**Proteins in purified wild-type Mason-Pfizer monkey virus particles released from human HEK 293 cells**

HEK 293 cells were transfected with a proviral clone of Mason-Pfizer monkey virus, a simple betaretrovirus. Virus particles released into the medium were purified by a sucrose cushion and an iodixanol density gradient. The virus encodes a G-patch motif in its Gag-Pro and Gag-Pro-Pol polyproteins. Such motifs normally act as cofactors for cellular DEAH-box RNA helicases such as DHX15.

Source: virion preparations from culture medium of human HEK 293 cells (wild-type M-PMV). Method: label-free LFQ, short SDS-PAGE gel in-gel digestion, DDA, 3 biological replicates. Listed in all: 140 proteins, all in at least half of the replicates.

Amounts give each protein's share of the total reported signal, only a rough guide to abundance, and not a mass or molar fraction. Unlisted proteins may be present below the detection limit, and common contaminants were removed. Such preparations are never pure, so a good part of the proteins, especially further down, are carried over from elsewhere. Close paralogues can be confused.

gag-pro-pol, Gag-Pro-Pol polyprotein [P07572] from Mason-Pfizer monkey virus  66%
env, Envelope glycoprotein [Q77YG6] from Mason-Pfizer monkey virus  3.9%
UBB, Ubiquitin-60S ribosomal protein L40 [B4DV12]  3.9%
CNP, 2',3'-cyclic-nucleotide 3'-phosphodiesterase [P09543]  3.2%
PDCD6IP, Programmed cell death 6-interacting protein [Q8WUM4]  2.9%
HSPA8, Heat shock cognate 71 kDa protein [P11142]  2.1%
HSPA1B/HSPA1A, Heat shock 70 kDa protein 1B [P0DMV9]  2%
EPS15L1, Epidermal growth factor receptor substrate 15-like 1 [Q9UBC2]  1.2%
ACTG1, Actin, cytoplasmic 2 [P63261]  1%
TSG101, Tumor susceptibility gene 101 protein [Q99816]  0.72%
DHX15, ATP-dependent RNA helicase DHX15 [O43143]  0.65%
EPS15, Epidermal growth factor receptor substrate 15 [P42566]  0.56%
CD81, CD81 antigen [P60033]  0.53%
PTGFRN, Prostaglandin F2 receptor negative regulator [Q9P2B2]  0.51%
PACSIN2, Protein kinase C and casein kinase substrate in neurons protein 2 [Q9UNF0]  0.4%
SDCBP, Syntenin-1 [O00560]  0.39%
AURKA, Aurora kinase A [O14965]  0.36%
TXLNA, Alpha-taxilin [P40222]  0.26%
MFGE8, Lactadherin [Q08431]  0.26%
BSG, Basigin [P35613]  0.25%
SLC1A5, Neutral amino acid transporter B(0) [Q15758]  0.25%
AP2A1, AP-2 complex subunit alpha-1 [O95782]  0.23%
CEP55, Centrosomal protein of 55 kDa [Q53EZ4]  0.22%
IGSF8, Immunoglobulin superfamily member 8 [Q969P0]  0.22%
VPS28, Vacuolar protein sorting-associated protein 28 homolog [Q9UK41]  0.22%
GSK3B, Glycogen synthase kinase-3 beta [P49841]  0.21%
HSP90AB1, Heat shock protein HSP 90-beta [P08238]  0.19%
RAC1/RAC2, Ras-related C3 botulinum toxin substrate 1 [P63000]  0.18%
VPS37B, Vacuolar protein sorting-associated protein 37B [Q9H9H4]  0.18%
MOV10, Helicase MOV-10 [Q9HCE1]  0.18%
PLK1, Serine/threonine-protein kinase PLK1 [P53350]  0.16%
ATP1A1, Sodium/potassium-transporting ATPase subunit alpha-1 [P05023]  0.16%
RAP1B/RAP1BL, Ras-related protein Rap-1b [P61224]  0.16%
ITSN1, Intersectin-1 [Q15811]  0.15%
VTA1, Vacuolar protein sorting-associated protein VTA1 homolog [Q9NP79]  0.14%
CSNK1E, Casein kinase I isoform epsilon [P49674]  0.14%
SLC3A2, Amino acid transporter heavy chain SLC3A2 [P08195]  0.14%
CHMP2A, Charged multivesicular body protein 2a [O43633]  0.14%
CHMP4B, Charged multivesicular body protein 4b [Q9H444]  0.14%
TUBA1B, Tubulin alpha-1B chain [P68363]  0.13%
VPS4B, Vacuolar protein sorting-associated protein 4B [O75351]  0.13%
TXLNG, Gamma-taxilin [Q9NUQ3]  0.13%
GSK3A, Glycogen synthase kinase-3 alpha [P49840]  0.13%
DYNLL1/DYNLL2, Dynein light chain 1, cytoplasmic [P63167]  0.12%
PABPC1, Polyadenylate-binding protein 1 [P11940]  0.12%
gag, Gag polyprotein [P07567] from Mason-Pfizer monkey virus  0.12%
AP2B1, AP-2 complex subunit beta [P63010]  0.12%
CD9, CD9 antigen [P21926]  0.12%
BROX, BRO1 domain-containing protein BROX [Q5VW32]  0.12%
CC2D1A, Coiled-coil and C2 domain-containing protein 1A [Q6P1N0]  0.12%
FCHO2, F-BAR domain only protein 2 [Q0JRZ9]  0.11%
MARK2, Serine/threonine-protein kinase MARK2 [Q7KZI7]  0.11%
F10, Coagulation factor X [P00742]  0.1%
CSNK1A1/CSNK1A1L, Casein kinase I isoform alpha [P48729]  0.098%
SH3GL1, Endophilin-A2 [Q99961]  0.094%
TUBB1, Tubulin beta-1 chain [Q9H4B7]  0.092%
TFRC, Transferrin receptor protein 1 [P02786]  0.092%
RAB7A, Ras-related protein Rab-7a [P51149]  0.091%
DNAJA1, DnaJ homolog subfamily A member 1 [P31689]  0.09%
EHD4, EH domain-containing protein 4 [Q9H223]  0.088%
SLC16A1, Monocarboxylate transporter 1 [P53985]  0.087%
ARF1/ARF3/ARF5, ADP-ribosylation factor 1 [P84077]  0.087%
RAB13, Ras-related protein Rab-13 [P51153]  0.082%
PACSIN3, Protein kinase C and casein kinase substrate in neurons protein 3 [Q9UKS6]  0.075%
CD2AP, CD2-associated protein [Q9Y5K6]  0.073%
TSPAN6, Tetraspanin-6 [O43657]  0.071%
CD59, CD59 glycoprotein [P13987]  0.07%
PPIA, Peptidyl-prolyl cis-trans isomerase A [P62937]  0.068%
ITSN2, Intersectin-2 [Q9NZM3]  0.068%
PCBP2/PCBP3, Poly(rC)-binding protein 2 [Q15366]  0.067%
AP2M1, AP-2 complex subunit mu [Q96CW1]  0.065%
GSN, Gelsolin [P06396]  0.065%
CLTC, Clathrin heavy chain 1 [Q00610]  0.065%
ENO1, Alpha-enolase [P06733]  0.064%
VCP, Transitional endoplasmic reticulum ATPase [P55072]  0.061%
EEF1A1P5/EEF1A1/EEF1A2, Putative elongation factor 1-alpha-like 3 [Q5VTE0]  0.06%
EHD1, EH domain-containing protein 1 [Q9H4M9]  0.059%
RAB11A/RAB11B, Ras-related protein Rab-11A [P62491]  0.058%
CHMP5, Charged multivesicular body protein 5 [Q9NZZ3]  0.054%
AP2A2, AP-2 complex subunit alpha-2 [O94973]  0.054%
DNAJB6, DnaJ homolog subfamily B member 6 [O75190]  0.052%
CHMP2B, Charged multivesicular body protein 2b [Q9UQN3]  0.051%
SLC29A1, Equilibrative nucleoside transporter 1 [Q99808]  0.049%
NRAS, GTPase NRas [P01111]  0.048%
GAPDH, Glyceraldehyde-3-phosphate dehydrogenase [P04406]  0.047%
MSN, Moesin [P26038]  0.046%
CSNK1G3, Casein kinase I isoform gamma-3 [Q9Y6M4]  0.045%
VPS4A, Vacuolar protein sorting-associated protein 4A [Q9UN37]  0.045%
CFL1, Cofilin-1 [P23528]  0.045%
HOMER1, Homer protein homolog 1 [Q86YM7]  0.044%
MLF2, Myeloid leukemia factor 2 [Q15773]  0.044%
RAB5C, Ras-related protein Rab-5C [P51148]  0.043%
ADAM10, Disintegrin and metalloproteinase domain-containing protein 10 [O14672]  0.043%
ITGB1, Integrin beta-1 [P05556]  0.041%
H2AC14/H2AC12/H2AJ/…, Histone H2A type 1-J [Q99878]  0.04%
CD276, CD276 antigen [Q5ZPR3]  0.038%
VPS25, Vacuolar protein-sorting-associated protein 25 [Q9BRG1]  0.038%
MITD1, MIT domain-containing protein 1 [Q8WV92]  0.038%
RHOA/RHOC, Transforming protein RhoA [P61586]  0.037%
CD63, CD63 antigen [P08962]  0.032%
GNB1, Guanine nucleotide-binding protein G(I)/G(S)/G(T) subunit beta-1 [P62873]  0.032%
RALA/RALB, Ras-related protein Ral-A [P11233]  0.031%
LGALS7, Galectin-7 [P47929]  0.03%
CD55, Complement decay-accelerating factor [P08174]  0.029%
STOM, Stomatin [P27105]  0.029%
SLC44A1, Choline transporter-like protein 1 [Q8WWI5]  0.028%
KPNB1, Importin subunit beta-1 [Q14974]  0.028%
MLF1, Myeloid leukemia factor 1 [P58340]  0.028%
F11R, Junctional adhesion molecule A [Q9Y624]  0.027%
SLC7A5, Large neutral amino acids transporter small subunit 1 [Q01650]  0.026%
HSP90AA1, Heat shock protein HSP 90-alpha [P07900]  0.026%
CD47, Leukocyte surface antigen CD47 [Q08722]  0.025%
YWHAZ, 14-3-3 protein zeta/delta [P63104]  0.023%
SNF8, Vacuolar-sorting protein SNF8 [Q96H20]  0.023%
HLA-B, HLA class I histocompatibility antigen, B alpha chain [P01889]  0.022%
ANXA11, Annexin A11 [P50995]  0.022%
EIF4A1, Eukaryotic initiation factor 4A-I [P60842]  0.021%
ST13/ST13P4/ST13P5, Hsc70-interacting protein [P50502]  0.021%
ATP1B3, Sodium/potassium-transporting ATPase subunit beta-3 [P54709]  0.019%
DNM2, Dynamin-2 [P50570]  0.019%
MYH9, Myosin-9 [P35579]  0.018%
CHMP1A, Charged multivesicular body protein 1a [Q9HD42]  0.018%
VPS36, Vacuolar protein-sorting-associated protein 36 [Q86VN1]  0.017%
ANXA2/ANXA2P2, Annexin A2 [P07355]  0.016%
STAMBP, STAM-binding protein [O95630]  0.016%
RAN, GTP-binding nuclear protein Ran [P62826]  0.015%
SNX9, Sorting nexin-9 [Q9Y5X1]  0.015%
CDC23, Cell division cycle protein 23 homolog [Q9UJX2]  0.014%
RACK1, Small ribosomal subunit protein RACK1 [P63244]  0.013%
JUP, Junction plakoglobin [P14923]  0.013%
TSPAN9, Tetraspanin-9 [O75954]  0.013%
UBQLN2, Ubiquilin-2 [Q9UHD9]  0.012%
RAB10, Ras-related protein Rab-10 [P61026]  0.012%
RAB1B/RAB1C/RAB1A, Ras-related protein Rab-1B [Q9H0U4]  0.012%
AURKB, Aurora kinase B [Q96GD4]  0.012%
PABPC4, Polyadenylate-binding protein 4 [Q13310]  0.011%
IGF2BP1, Insulin-like growth factor 2 mRNA-binding protein 1 [Q9NZI8]  0.01%
RTL8A/RTL8C, Retrotransposon Gag-like protein 8A [Q9BWD3]  0.0098%
SH3GL3, Endophilin-A3 [Q99963]  0.0091%
CKAP2, Cytoskeleton-associated protein 2 [Q8WWK9]  0.0088%

Viral proteins dominate. Peptides from the Gag region are largely assigned to the Gag-Pro-Pol polyprotein, whose sequence contains all of Gag, so the separate Gag entry looks small. Many host proteins belong to the ESCRT budding machinery (TSG101, PDCD6IP, VPS28, VPS37B, CHMP2A, CHMP4B, VPS4B), and the helicase DHX15 is also present. Tetraspanins CD81 and CD9, syntenin-1 and lactadherin suggest that extracellular vesicles co-purify with the virions.